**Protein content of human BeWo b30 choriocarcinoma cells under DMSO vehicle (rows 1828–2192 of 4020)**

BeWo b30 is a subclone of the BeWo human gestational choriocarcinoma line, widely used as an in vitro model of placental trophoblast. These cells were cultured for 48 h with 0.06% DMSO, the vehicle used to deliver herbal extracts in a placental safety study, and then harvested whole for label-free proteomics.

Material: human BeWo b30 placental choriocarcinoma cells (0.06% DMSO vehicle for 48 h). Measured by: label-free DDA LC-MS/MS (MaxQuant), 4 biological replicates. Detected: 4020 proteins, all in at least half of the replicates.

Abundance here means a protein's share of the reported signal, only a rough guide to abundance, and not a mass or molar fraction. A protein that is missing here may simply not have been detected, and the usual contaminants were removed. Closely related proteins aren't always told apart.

* TIMM9 – Mitochondrial import inner membrane translocase subunit Tim9 [Q9Y5J7] | 39 ppm
* TACC1 – Transforming acidic coiled-coil-containing protein 1 [O75410] | 39 ppm
* PFKL – ATP-dependent 6-phosphofructokinase, liver type [P17858] | 39 ppm
* SEC16A – Protein transport protein Sec16A [O15027] | 39 ppm
* SULT1A4 – Sulfotransferase 1A4 [P0DMN0] | 39 ppm
* AIP – AH receptor-interacting protein [O00170] | 39 ppm
* EIF6 – Eukaryotic translation initiation factor 6 [P56537] | 39 ppm
* CKAP2 – Cytoskeleton-associated protein 2 [Q8WWK9] | 39 ppm
* CTTNBP2NL – CTTNBP2 N-terminal-like protein [Q9P2B4] | 39 ppm
* ASNS – Asparagine synthetase [glutamine-hydrolyzing] [P08243] | 39 ppm
* CTBP2 – C-terminal-binding protein 2 [P56545] | 39 ppm
* SEC63 – Translocation protein SEC63 homolog [Q9UGP8] | 39 ppm
* GOLM2 – Protein GOLM2 [Q6P4E1] | 39 ppm
* CDC27 – Cell division cycle protein 27 homolog [P30260] | 39 ppm
* METAP1 – Methionine aminopeptidase 1 [P53582] | 39 ppm
* DR1 – Protein Dr1 [Q01658] | 39 ppm
* FBLN1 – Fibulin-1 [P23142] | 39 ppm
* XPO5 – Exportin-5 [Q9HAV4] | 39 ppm
* POLR2E – DNA-directed RNA polymerases I, II, and III subunit RPABC1 [P19388] | 39 ppm
* ZNF830 – Zinc finger protein 830 [Q96NB3] | 39 ppm
* RPS27 – Small ribosomal subunit protein eS27 [P42677] | 39 ppm
* PHF3 – PHD finger protein 3 [Q92576] | 39 ppm
* PEG3 – Paternally-expressed gene 3 protein [Q9GZU2] | 39 ppm
* RPL34 – Large ribosomal subunit protein eL34 [P49207] | 39 ppm
* SERPINB6 – Serpin B6 [P35237] | 39 ppm
* SLC4A1AP – Kanadaptin [Q9BWU0] | 39 ppm
* SEC23IP – SEC23-interacting protein [Q9Y6Y8] | 39 ppm
* PPFIBP2 – Liprin-beta-2 [Q8ND30] | 39 ppm
* GOLGA5 – Golgin subfamily A member 5 [Q8TBA6] | 39 ppm
* PPP1R2 – Protein phosphatase inhibitor 2 [P41236] | 39 ppm
* KRI1 – Protein KRI1 homolog [Q8N9T8] | 39 ppm
* CHCHD4 – Mitochondrial intermembrane space import and assembly protein 40 [Q8N4Q1] | 39 ppm
* MRPS18B – Small ribosomal subunit protein mS40 [Q9Y676] | 38 ppm
* ACOX1 – Peroxisomal acyl-coenzyme A oxidase 1 [Q15067] | 38 ppm
* NCBP3 – Nuclear cap-binding protein subunit 3 [Q53F19] | 38 ppm
* ZNF217 – Zinc finger protein 217 [O75362] | 38 ppm
* SEPTIN6 – Septin-6 [Q14141] | 38 ppm
* CEP290 – Centrosomal protein of 290 kDa [O15078] | 38 ppm
* COA6 – Cytochrome c oxidase assembly factor 6 homolog [Q5JTJ3] | 38 ppm
* EIF1AD – Probable RNA-binding protein EIF1AD [Q8N9N8] | 38 ppm
* CTCF – Transcriptional repressor CTCF [P49711] | 38 ppm
* PMF1 – Polyamine-modulated factor 1 [Q6P1K2] | 38 ppm
* MSH2 – DNA mismatch repair protein Msh2 [P43246] | 38 ppm
* SRSF4 – Serine/arginine-rich splicing factor 4 [Q08170] | 38 ppm
* HM13 – Signal peptide peptidase [Q8TCT9] | 38 ppm
* PARD6B – Partitioning defective 6 homolog beta [Q9BYG5] | 38 ppm
* TPD52L1 – Tumor protein D53 [Q16890] | 38 ppm
* ABI1 – Abl interactor 1 [Q8IZP0] | 38 ppm
* COPS3 – COP9 signalosome complex subunit 3 [Q9UNS2] | 37 ppm
* STT3A – Dolichyl-diphosphooligosaccharide--protein glycosyltransferase subunit STT3A [P46977] | 37 ppm
* POLR2J – DNA-directed RNA polymerase II subunit RPB11-a [P52435] | 37 ppm
* TTC4 – Tetratricopeptide repeat protein 4 [O95801] | 37 ppm
* CTNNBL1 – Beta-catenin-like protein 1 [Q8WYA6] | 37 ppm
* CCDC85C – Coiled-coil domain-containing protein 85C [A6NKD9] | 37 ppm
* WBP4 – WW domain-binding protein 4 [O75554] | 37 ppm
* ARID1A – AT-rich interactive domain-containing protein 1A [O14497] | 37 ppm
* OGFR – Opioid growth factor receptor [Q9NZT2] | 37 ppm
* RTF2 – Replication termination factor 2 [Q9BY42] | 37 ppm
* RNF2 – E3 ubiquitin-protein ligase RING2 [Q99496] | 37 ppm
* MLEC – Malectin [Q14165] | 37 ppm
* WIPF2 – WAS/WASL-interacting protein family member 2 [Q8TF74] | 37 ppm
* POLR2D – DNA-directed RNA polymerase II subunit RPB4 [O15514] | 37 ppm
* TGM4 – Protein-glutamine gamma-glutamyltransferase 4 [P49221] | 37 ppm
* HGH1 – Protein HGH1 homolog [Q9BTY7] | 37 ppm
* RP2 – Protein XRP2 [O75695] | 37 ppm
* COMMD3 – COMM domain-containing protein 3 [Q9UBI1] | 36 ppm
* GAR1 – H/ACA ribonucleoprotein complex subunit 1 [Q9NY12] | 36 ppm
* HSD17B4 – Peroxisomal multifunctional enzyme type 2 [P51659] | 36 ppm
* CUSTOS – Protein CUSTOS [Q96C57] | 36 ppm
* NSF – Vesicle-fusing ATPase [P46459] | 36 ppm
* HAGH – Hydroxyacylglutathione hydrolase, mitochondrial [Q16775] | 36 ppm
* IGF2BP2 – Insulin-like growth factor 2 mRNA-binding protein 2 [Q9Y6M1] | 36 ppm
* GATA3 – Trans-acting T-cell-specific transcription factor GATA-3 [P23771] | 36 ppm
* MPP7 – MAGUK p55 subfamily member 7 [Q5T2T1] | 36 ppm
* IPO9 – Importin-9 [Q96P70] | 36 ppm
* AAK1 – AP2-associated protein kinase 1 [Q2M2I8] | 36 ppm
* RABIF – Guanine nucleotide exchange factor MSS4 [P47224] | 36 ppm
* ZNF593 – Zinc finger protein 593 [O00488] | 36 ppm
* ZNRD2 – Protein ZNRD2 [O60232] | 36 ppm
* SFSWAP – Splicing factor, suppressor of white-apricot homolog [Q12872] | 36 ppm
* SLC5A6 – Sodium-dependent multivitamin transporter [Q9Y289] | 36 ppm
* PSMD12 – 26S proteasome non-ATPase regulatory subunit 12 [O00232] | 36 ppm
* SP3 – Transcription factor Sp3 [Q02447] | 36 ppm
* PPP4R2 – Serine/threonine-protein phosphatase 4 regulatory subunit 2 [Q9NY27] | 36 ppm
* IST1 – IST1 homolog [P53990] | 36 ppm
* EPB41L1 – Band 4.1-like protein 1 [Q9H4G0] | 36 ppm
* LPCAT1 – Lysophosphatidylcholine acyltransferase 1 [Q8NF37] | 36 ppm
* POLR2B – DNA-directed RNA polymerase II subunit RPB2 [P30876] | 36 ppm
* DNMT3B – DNA (cytosine-5)-methyltransferase 3B [Q9UBC3] | 36 ppm
* ARPC5L – Actin-related protein 2/3 complex subunit 5-like protein [Q9BPX5] | 35 ppm
* TIMM50 – Mitochondrial import inner membrane translocase subunit TIM50 [Q3ZCQ8] | 35 ppm
* CRIPT – Cysteine-rich PDZ-binding protein [Q9P021] | 35 ppm
* ATP5F1C – ATP synthase F(1) complex subunit gamma, mitochondrial [P36542] | 35 ppm
* IVNS1ABP – Influenza virus NS1A-binding protein [Q9Y6Y0] | 35 ppm
* SNRPB2 – U2 small nuclear ribonucleoprotein B'' [P08579] | 35 ppm
* NCAPD2 – Condensin complex subunit 1 [Q15021] | 35 ppm
* LAMA5 – Laminin subunit alpha-5 [O15230] | 35 ppm
* LIMS1 – LIM and senescent cell antigen-like-containing domain protein 1 [P48059] | 35 ppm
* COIL – Coilin [P38432] | 35 ppm
* RNF40 – E3 ubiquitin-protein ligase BRE1B [O75150] | 35 ppm
* MYO1E – Unconventional myosin-Ie [Q12965] | 35 ppm
* TXNDC9 – Thioredoxin domain-containing protein 9 [O14530] | 35 ppm
* DNAJC5 – DnaJ homolog subfamily C member 5 [Q9H3Z4] | 35 ppm
* DCTN1 – Dynactin subunit 1 [Q14203] | 35 ppm
* LAMA1 – Laminin subunit alpha-1 [P25391] | 35 ppm
* NFS1 – Cysteine desulfurase [Q9Y697] | 35 ppm
* GSTK1 – Glutathione S-transferase kappa 1 [Q9Y2Q3] | 35 ppm
* SF3A2 – Splicing factor 3A subunit 2 [Q15428] | 35 ppm
* COPZ1 – Coatomer subunit zeta-1 [P61923] | 35 ppm
* TFAP2C – Transcription factor AP-2 gamma [Q92754] | 35 ppm
* ALDH6A1 – Methylmalonate-semialdehyde/malonate-semialdehyde dehydrogenase [acylating], mitochondrial [Q02252] | 35 ppm
* ARFGAP1 – ADP-ribosylation factor GTPase-activating protein 1 [Q8N6T3] | 35 ppm
* LRRFIP2 – Leucine-rich repeat flightless-interacting protein 2 [Q9Y608] | 35 ppm
* NUP205 – Nuclear pore complex protein Nup205 [Q92621] | 35 ppm
* MRGBP – MRG/MORF4L-binding protein [Q9NV56] | 35 ppm
* KDM1A – Lysine-specific histone demethylase 1A [O60341] | 35 ppm
* VPS4A – Vacuolar protein sorting-associated protein 4A [Q9UN37] | 35 ppm
* AP2B1 – AP-2 complex subunit beta [P63010] | 35 ppm
* NOL7 – U3 small nucleolar RNA-associated protein NOL7 [Q9UMY1] | 34 ppm
* CPS1 – Carbamoyl-phosphate synthase [ammonia], mitochondrial [P31327] | 34 ppm
* PSMD10 – 26S proteasome non-ATPase regulatory subunit 10 [O75832] | 34 ppm
* ARPC4 – Actin-related protein 2/3 complex subunit 4 [P59998] | 34 ppm
* SOAT1 – Sterol O-acyltransferase 1 [P35610] | 34 ppm
* FXR1 – RNA-binding protein FXR1 [P51114] | 34 ppm
* WASL – Actin nucleation-promoting factor WASL [O00401] | 34 ppm
* NUP58 – Nucleoporin p58/p45 [Q9BVL2] | 34 ppm
* TBL1XR1 – F-box-like/WD repeat-containing protein TBL1XR1 [Q9BZK7] | 34 ppm
* GOPC – Golgi-associated PDZ and coiled-coil motif-containing protein [Q9HD26] | 34 ppm
* SMARCB1 – SWI/SNF-related matrix-associated actin-dependent regulator of chromatin subfamily B member 1 [Q12824] | 34 ppm
* PPIF – Peptidyl-prolyl cis-trans isomerase F, mitochondrial [P30405] | 34 ppm
* PRMT3 – Protein arginine N-methyltransferase 3 [O60678] | 34 ppm
* SCO1 – Protein SCO1 homolog, mitochondrial [O75880] | 34 ppm
* FCHO2 – F-BAR domain only protein 2 [Q0JRZ9] | 34 ppm
* TSFM – Elongation factor Ts, mitochondrial [P43897] | 34 ppm
* RBM33 – RNA-binding protein 33 [Q96EV2] | 34 ppm
* FABP7 – Fatty acid-binding protein, brain [O15540] | 33 ppm
* NFYC – Nuclear transcription factor Y subunit gamma [Q13952] | 33 ppm
* TERF2IP – Telomeric repeat-binding factor 2-interacting protein 1 [Q9NYB0] | 33 ppm
* SH3GLB1 – Endophilin-B1 [Q9Y371] | 33 ppm
* NMT1 – Glycylpeptide N-tetradecanoyltransferase 1 [P30419] | 33 ppm
* TOMM40 – Mitochondrial import receptor subunit TOM40 homolog [O96008] | 33 ppm
* FAM177A1 – Protein FAM177A1 [Q8N128] | 33 ppm
* ADIRF – Adipogenesis regulatory factor [Q15847] | 33 ppm
* SEC24C – Protein transport protein Sec24C [P53992] | 33 ppm
* PDS5A – Sister chromatid cohesion protein PDS5 homolog A [Q29RF7] | 33 ppm
* CMBL – Carboxymethylenebutenolidase homolog [Q96DG6] | 33 ppm
* RNF113A – E3 ubiquitin-protein ligase RNF113A [O15541] | 33 ppm
* ARF4 – ADP-ribosylation factor 4 [P18085] | 33 ppm
* QRICH1 – Transcriptional regulator QRICH1 [Q2TAL8] | 33 ppm
* POLR2L – DNA-directed RNA polymerases I, II, and III subunit RPABC5 [P62875] | 33 ppm
* CIAO1 – Probable cytosolic iron-sulfur protein assembly protein CIAO1 [O76071] | 33 ppm
* GNL3 – Guanine nucleotide-binding protein-like 3 [Q9BVP2] | 33 ppm
* PCYT1A – Choline-phosphate cytidylyltransferase A [P49585] | 33 ppm
* FAM32A – Protein FAM32A [Q9Y421] | 33 ppm
* CNOT3 – CCR4-NOT transcription complex subunit 3 [O75175] | 33 ppm
* LSM6 – U6 snRNA-associated Sm-like protein LSm6 [P62312] | 33 ppm
* SNRNP27 – U4/U6.U5 small nuclear ribonucleoprotein 27 kDa protein [Q8WVK2] | 32 ppm
* UBE2G2 – Ubiquitin-conjugating enzyme E2 G2 [P60604] | 32 ppm
* SURF2 – Surfeit locus protein 2 [Q15527] | 32 ppm
* EXOSC10 – Exosome complex component 10 [Q01780] | 32 ppm
* BNIP1 – Vesicle transport protein SEC20 [Q12981] | 32 ppm
* HADH – Hydroxyacyl-coenzyme A dehydrogenase, mitochondrial [Q16836] | 32 ppm
* CORO2A – Coronin-2A [Q92828] | 32 ppm
* SEPTIN8 – Septin-8 [Q92599] | 32 ppm
* CNPY4 – Protein canopy homolog 4 [Q8N129] | 32 ppm
* MED10 – Mediator of RNA polymerase II transcription subunit 10 [Q9BTT4] | 32 ppm
* MRPS28 – Small ribosomal subunit protein bS1m [Q9Y2Q9] | 32 ppm
* LSM14B – Protein LSM14 homolog B [Q9BX40] | 32 ppm
* EIF4EBP2 – Eukaryotic translation initiation factor 4E-binding protein 2 [Q13542] | 32 ppm
* STAM2 – Signal transducing adapter molecule 2 [O75886] | 32 ppm
* IRF2BP2 – Interferon regulatory factor 2-binding protein 2 [Q7Z5L9] | 32 ppm
* DAP3 – Small ribosomal subunit protein mS29 [P51398] | 32 ppm
* LIMD1 – LIM domain-containing protein 1 [Q9UGP4] | 32 ppm
* AASDHPPT – L-aminoadipate-semialdehyde dehydrogenase-phosphopantetheinyl transferase [Q9NRN7] | 32 ppm
* PBK – Lymphokine-activated killer T-cell-originated protein kinase [Q96KB5] | 32 ppm
* PAPSS1 – Bifunctional 3'-phosphoadenosine 5'-phosphosulfate synthase 1 [O43252] | 32 ppm
* ALPL – Alkaline phosphatase, tissue-nonspecific isozyme [P05186] | 32 ppm
* WIZ – Protein Wiz [O95785] | 32 ppm
* ATF7IP – Activating transcription factor 7-interacting protein 1 [Q6VMQ6] | 32 ppm
* SCAF4 – SR-related and CTD-associated factor 4 [O95104] | 32 ppm
* SMAP1 – Stromal membrane-associated protein 1 [Q8IYB5] | 32 ppm
* CAPZA2 – F-actin-capping protein subunit alpha-2 [P47755] | 32 ppm
* CYB5R1 – NADH-cytochrome b5 reductase 1 [Q9UHQ9] | 32 ppm
* ING5 – Inhibitor of growth protein 5 [Q8WYH8] | 32 ppm
* EPS8 – Epidermal growth factor receptor kinase substrate 8 [Q12929] | 32 ppm
* PITPNA – Phosphatidylinositol transfer protein alpha isoform [Q00169] | 32 ppm
* KNSTRN – Small kinetochore-associated protein [Q9Y448] | 32 ppm
* HSPG2 – Basement membrane-specific heparan sulfate proteoglycan core protein [P98160] | 32 ppm
* GNAS – Guanine nucleotide-binding protein G(s) subunit alpha isoforms short [P63092] | 32 ppm
* LSM1 – U6 snRNA-associated Sm-like protein LSm1 [O15116] | 32 ppm
* CD47 – Leukocyte surface antigen CD47 [Q08722] | 32 ppm
* TAF9 – Transcription initiation factor TFIID subunit 9 [Q16594] | 31 ppm
* SNX18 – Sorting nexin-18 [Q96RF0] | 31 ppm
* FAM169A – Soluble lamin-associated protein of 75 kDa [Q9Y6X4] | 31 ppm
* GNL1 – Guanine nucleotide-binding protein-like 1 [P36915] | 31 ppm
* CPNE1 – Copine-1 [Q99829] | 31 ppm
* TFEB – Transcription factor EB [P19484] | 31 ppm
* RBMS1 – RNA-binding motif, single-stranded-interacting protein 1 [P29558] | 31 ppm
* SERPINB1 – Leukocyte elastase inhibitor [P30740] | 31 ppm
* GALM – Galactose mutarotase [Q96C23] | 31 ppm
* MINK1 – Misshapen-like kinase 1 [Q8N4C8] | 31 ppm
* WDR43 – WD repeat-containing protein 43 [Q15061] | 31 ppm
* MICALL1 – MICAL-like protein 1 [Q8N3F8] | 31 ppm
* PTGES – Prostaglandin E synthase [O14684] | 31 ppm
* SYPL1 – Synaptophysin-like protein 1 [Q16563] | 31 ppm
* CDO1 – Cysteine dioxygenase type 1 [Q16878] | 31 ppm
* PYGB – Glycogen phosphorylase, brain form [P11216] | 31 ppm
* SRA1 – Steroid receptor RNA activator 1 [Q9HD15] | 31 ppm
* RPL36A – Large ribosomal subunit protein eL42 [P83881] | 31 ppm
* NPLOC4 – Nuclear protein localization protein 4 homolog [Q8TAT6] | 31 ppm
* FAM120A – Constitutive coactivator of PPAR-gamma-like protein 1 [Q9NZB2] | 31 ppm
* MTA2 – Metastasis-associated protein MTA2 [O94776] | 31 ppm
* MYO1B – Unconventional myosin-Ib [O43795] | 31 ppm
* BPNT1 – 3'(2'),5'-bisphosphate nucleotidase 1 [O95861] | 31 ppm
* LSR – Lipolysis-stimulated lipoprotein receptor [Q86X29] | 31 ppm
* NDRG3 – Protein NDRG3 [Q9UGV2] | 31 ppm
* SUPT5H – Transcription elongation factor SPT5 [O00267] | 31 ppm
* GOLPH3 – Golgi phosphoprotein 3 [Q9H4A6] | 31 ppm
* DIP2B – Disco-interacting protein 2 homolog B [Q9P265] | 31 ppm
* ELAC2 – Zinc phosphodiesterase ELAC protein 2 [Q9BQ52] | 30 ppm
* PLD3 – 5'-3' exonuclease PLD3 [Q8IV08] | 30 ppm
* PPP2R1B – Serine/threonine-protein phosphatase 2A 65 kDa regulatory subunit A beta isoform [P30154] | 30 ppm
* MMAB – Corrinoid adenosyltransferase MMAB [Q96EY8] | 30 ppm
* DDI2 – Protein DDI1 homolog 2 [Q5TDH0] | 30 ppm
* PICALM – Phosphatidylinositol-binding clathrin assembly protein [Q13492] | 30 ppm
* ANKHD1 – Ankyrin repeat and KH domain-containing protein 1 [Q8IWZ3] | 30 ppm
* NSMCE2 – E3 SUMO-protein ligase NSE2 [Q96MF7] | 30 ppm
* SYF2 – Pre-mRNA-splicing factor SYF2 [O95926] | 30 ppm
* PRPF31 – U4/U6 small nuclear ribonucleoprotein Prp31 [Q8WWY3] | 30 ppm
* HAT1 – Histone acetyltransferase type B catalytic subunit [O14929] | 30 ppm
* SCAMP3 – Secretory carrier-associated membrane protein 3 [O14828] | 30 ppm
* TIAL1 – Nucleolysin TIAR [Q01085] | 30 ppm
* FAHD1 – Oxaloacetate tautomerase FAHD1, mitochondrial [Q6P587] | 30 ppm
* IMPA2 – Inositol monophosphatase 2 [O14732] | 30 ppm
* TRIP11 – Thyroid receptor-interacting protein 11 [Q15643] | 30 ppm
* NCAPG – Condensin complex subunit 3 [Q9BPX3] | 30 ppm
* RAB23 – Ras-related protein Rab-23 [Q9ULC3] | 30 ppm
* THYN1 – Thymocyte nuclear protein 1 [Q9P016] | 30 ppm
* RFC2 – Replication factor C subunit 2 [P35250] | 30 ppm
* P3H1 – Prolyl 3-hydroxylase 1 [Q32P28] | 30 ppm
* CFDP1 – Craniofacial development protein 1 [Q9UEE9] | 30 ppm
* PPP1CC – Serine/threonine-protein phosphatase PP1-gamma catalytic subunit [P36873] | 30 ppm
* ARMC6 – Armadillo repeat-containing protein 6 [Q6NXE6] | 30 ppm
* MRPS34 – Small ribosomal subunit protein mS34 [P82930] | 30 ppm
* CUX1 – Homeobox protein cut-like 1 [P39880] | 30 ppm
* ZMAT2 – Zinc finger matrin-type protein 2 [Q96NC0] | 29 ppm
* C9orf40 – Uncharacterized protein C9orf40 [Q8IXQ3] | 29 ppm
* ALAD – Delta-aminolevulinic acid dehydratase [P13716] | 29 ppm
* CD59 – CD59 glycoprotein [P13987] | 29 ppm
* ERLIN2 – Erlin-2 [O94905] | 29 ppm
* APP – Amyloid-beta precursor protein [P05067] | 29 ppm
* PLCG1 – 1-phosphatidylinositol 4,5-bisphosphate phosphodiesterase gamma-1 [P19174] | 29 ppm
* MRPL47 – Large ribosomal subunit protein uL29m [Q9HD33] | 29 ppm
* ATP5MG – ATP synthase F(0) complex subunit g, mitochondrial [O75964] | 29 ppm
* ZNF185 – Zinc finger protein 185 [O15231] | 29 ppm
* RAB21 – Ras-related protein Rab-21 [Q9UL25] | 29 ppm
* GTF2B – Transcription initiation factor IIB [Q00403] | 29 ppm
* BRIX1 – Ribosome biogenesis protein BRX1 homolog [Q8TDN6] | 29 ppm
* RREB1 – Ras-responsive element-binding protein 1 [Q92766] | 29 ppm
* MRPS35 – Small ribosomal subunit protein mS35 [P82673] | 29 ppm
* TSR1 – Pre-rRNA-processing protein TSR1 homolog [Q2NL82] | 28 ppm
* CPSF7 – Cleavage and polyadenylation specificity factor subunit 7 [Q8N684] | 28 ppm
* PRPF3 – U4/U6 small nuclear ribonucleoprotein Prp3 [O43395] | 28 ppm
* PLPBP – Pyridoxal phosphate homeostasis protein [O94903] | 28 ppm
* SRPRB – Signal recognition particle receptor subunit beta [Q9Y5M8] | 28 ppm
* ACAA1 – 3-ketoacyl-CoA thiolase, peroxisomal [P09110] | 28 ppm
* SH3BP1 – SH3 domain-binding protein 1 [Q9Y3L3] | 28 ppm
* MAN2A2 – Alpha-mannosidase 2x [P49641] | 28 ppm
* PPP6R1 – Serine/threonine-protein phosphatase 6 regulatory subunit 1 [Q9UPN7] | 28 ppm
* NCBP1 – Nuclear cap-binding protein subunit 1 [Q09161] | 28 ppm
* CDCA8 – Borealin [Q53HL2] | 28 ppm
* SUMO3 – Small ubiquitin-related modifier 3 [P55854] | 28 ppm
* INCENP – Inner centromere protein [Q9NQS7] | 28 ppm
* SCD – Stearoyl-CoA desaturase [O00767] | 28 ppm
* RHEB – GTP-binding protein Rheb [Q15382] | 28 ppm
* ADPRS – ADP-ribosylhydrolase ARH3 [Q9NX46] | 28 ppm
* GABPA – GA-binding protein alpha chain [Q06546] | 28 ppm
* TNFAIP8 – Tumor necrosis factor alpha-induced protein 8 [O95379] | 28 ppm
* MXRA7 – Matrix-remodeling-associated protein 7 [P84157] | 28 ppm
* SIL1 – Nucleotide exchange factor SIL1 [Q9H173] | 28 ppm
* AP3B1 – AP-3 complex subunit beta-1 [O00203] | 28 ppm
* YKT6 – Synaptobrevin homolog YKT6 [O15498] | 28 ppm
* CHAF1A – Chromatin assembly factor 1 subunit A [Q13111] | 28 ppm
* DDX23 – Probable ATP-dependent RNA helicase DDX23 [Q9BUQ8] | 28 ppm
* CDK12 – Cyclin-dependent kinase 12 [Q9NYV4] | 28 ppm
* ACOT7 – Cytosolic acyl coenzyme A thioester hydrolase [O00154] | 28 ppm
* NUP35 – Nucleoporin NUP35 [Q8NFH5] | 28 ppm
* MRFAP1 – MORF4 family-associated protein 1 [Q9Y605] | 28 ppm
* CPSF2 – Cleavage and polyadenylation specificity factor subunit 2 [Q9P2I0] | 28 ppm
* SYAP1 – Synapse-associated protein 1 [Q96A49] | 28 ppm
* NIF3L1 – NIF3-like protein 1 [Q9GZT8] | 28 ppm
* KIF2A – Kinesin-like protein KIF2A [O00139] | 28 ppm
* ARHGAP17 – Rho GTPase-activating protein 17 [Q68EM7] | 27 ppm
* TYMS – Thymidylate synthase [P04818] | 27 ppm
* LSM12 – Protein LSM12 [Q3MHD2] | 27 ppm
* SPC24 – Kinetochore protein Spc24 [Q8NBT2] | 27 ppm
* RAMAC – RNA guanine-N7 methyltransferase activating subunit [Q9BTL3] | 27 ppm
* PPME1 – Protein phosphatase methylesterase 1 [Q9Y570] | 27 ppm
* DNASE2 – Deoxyribonuclease-2-alpha [O00115] | 27 ppm
* WDR55 – WD repeat-containing protein 55 [Q9H6Y2] | 27 ppm
* NDUFB7 – NADH dehydrogenase [ubiquinone] 1 beta subcomplex subunit 7 [P17568] | 27 ppm
* DUSP3 – Dual specificity protein phosphatase 3 [P51452] | 27 ppm
* CAPN1 – Calpain-1 catalytic subunit [P07384] | 27 ppm
* SLC25A6 – ADP/ATP translocase 3 [P12236] | 27 ppm
* UQCRQ – Cytochrome b-c1 complex subunit 8 [O14949] | 27 ppm
* ESYT2 – Extended synaptotagmin-2 [A0FGR8] | 27 ppm
* BLOC1S5 – Biogenesis of lysosome-related organelles complex 1 subunit 5 [Q8TDH9] | 27 ppm
* TCF20 – Transcription factor 20 [Q9UGU0] | 27 ppm
* CHTOP – Chromatin target of PRMT1 protein [Q9Y3Y2] | 27 ppm
* RABGAP1 – Rab GTPase-activating protein 1 [Q9Y3P9] | 27 ppm
* UFL1 – E3 UFM1-protein ligase 1 [O94874] | 27 ppm
* MOV10 – Helicase MOV-10 [Q9HCE1] | 27 ppm
* SPECC1L – Cytospin-A [Q69YQ0] | 27 ppm
* HP1BP3 – Heterochromatin protein 1-binding protein 3 [Q5SSJ5] | 27 ppm
* CORO1B – Coronin-1B [Q9BR76] | 27 ppm
* DAD1 – Dolichyl-diphosphooligosaccharide--protein glycosyltransferase subunit DAD1 [P61803] | 27 ppm
* SMU1 – WD40 repeat-containing protein SMU1 [Q2TAY7] | 27 ppm
* BUD13 – BUD13 homolog [Q9BRD0] | 27 ppm
* MAD1L1 – Mitotic spindle assembly checkpoint protein MAD1 [Q9Y6D9] | 27 ppm
* PRC1 – Protein regulator of cytokinesis 1 [O43663] | 27 ppm
* RTN3 – Reticulon-3 [O95197] | 26 ppm
* GAPVD1 – GTPase-activating protein and VPS9 domain-containing protein 1 [Q14C86] | 26 ppm
* STX3 – Syntaxin-3 [Q13277] | 26 ppm
* MAGED2 – Melanoma-associated antigen D2 [Q9UNF1] | 26 ppm
* GNL2 – Nucleolar GTP-binding protein 2 [Q13823] | 26 ppm
* SRFBP1 – Serum response factor-binding protein 1 [Q8NEF9] | 26 ppm
* USP7 – Ubiquitin carboxyl-terminal hydrolase 7 [Q93009] | 26 ppm
* MTA3 – Metastasis-associated protein MTA3 [Q9BTC8] | 26 ppm
* MYH14 – Myosin-14 [Q7Z406] | 26 ppm
* CRLF3 – Cytokine receptor-like factor 3 [Q8IUI8] | 26 ppm
* RRM1 – Ribonucleoside-diphosphate reductase large subunit [P23921] | 26 ppm
* RRP36 – Ribosomal RNA processing protein 36 homolog [Q96EU6] | 26 ppm
* NUDT15 – Nucleotide triphosphate diphosphatase NUDT15 [Q9NV35] | 26 ppm
* VPS25 – Vacuolar protein-sorting-associated protein 25 [Q9BRG1] | 26 ppm
* CYCS [Y-FGCZCont00165] | 26 ppm
* CERT1 – Ceramide transfer protein [Q9Y5P4] | 26 ppm
* CRTC3 – CREB-regulated transcription coactivator 3 [Q6UUV7] | 26 ppm
* DPPA5 – Developmental pluripotency-associated 5 protein [A6NC42] | 26 ppm
* SMARCA4 – SWI/SNF-related matrix-associated actin-dependent regulator of chromatin subfamily A member 4 [P51532] | 26 ppm
* C2orf49 – Ashwin [Q9BVC5] | 26 ppm
* DSCAM – Cell adhesion molecule DSCAM [O60469] | 26 ppm
* NDUFA10 – NADH dehydrogenase [ubiquinone] 1 alpha subcomplex subunit 10, mitochondrial [O95299] | 26 ppm
* NEK9 – Serine/threonine-protein kinase Nek9 [Q8TD19] | 26 ppm
* TECR – Very-long-chain enoyl-CoA reductase [Q9NZ01] | 26 ppm
* ASH2L – Set1/Ash2 histone methyltransferase complex subunit ASH2 [Q9UBL3] | 26 ppm
* ADAMTS5 – A disintegrin and metalloproteinase with thrombospondin motifs 5 [Q9UNA0] | 26 ppm
* UIMC1 – BRCA1-A complex subunit RAP80 [Q96RL1] | 26 ppm
* NUBP2 – Cytosolic Fe-S cluster assembly factor NUBP2 [Q9Y5Y2] | 26 ppm
* PLXNA2 – Plexin-A2 [O75051] | 26 ppm
* DDA1 – DET1- and DDB1-associated protein 1 [Q9BW61] | 26 ppm
* CLPP – ATP-dependent Clp protease proteolytic subunit, mitochondrial [Q16740] | 26 ppm
* UBE2A – Ubiquitin-conjugating enzyme E2 A [P49459] | 25 ppm
* SART3 – Spliceosome associated factor 3, U4/U6 recycling protein [Q15020] | 25 ppm
* DNAJC21 – DnaJ homolog subfamily C member 21 [Q5F1R6] | 25 ppm
* CCDC88C – Protein Daple [Q9P219] | 25 ppm
* GGH – Gamma-glutamyl hydrolase [Q92820] | 25 ppm
* GDI1 – Rab GDP dissociation inhibitor alpha [P31150] | 25 ppm
* RNF20 – E3 ubiquitin-protein ligase BRE1A [Q5VTR2] | 25 ppm
* HCCS – Holocytochrome c-type synthase [P53701] | 25 ppm
* SCRN2 – Secernin-2 [Q96FV2] | 25 ppm
* MRPL9 – Large ribosomal subunit protein bL9m [Q9BYD2] | 25 ppm
* ADAM17 – Disintegrin and metalloproteinase domain-containing protein 17 [P78536] | 25 ppm
* ATXN2 – Ataxin-2 [Q99700] | 25 ppm
* POLR2A – DNA-directed RNA polymerase II subunit RPB1 [P24928] | 25 ppm
* FTH1 – Ferritin heavy chain [P02794] | 25 ppm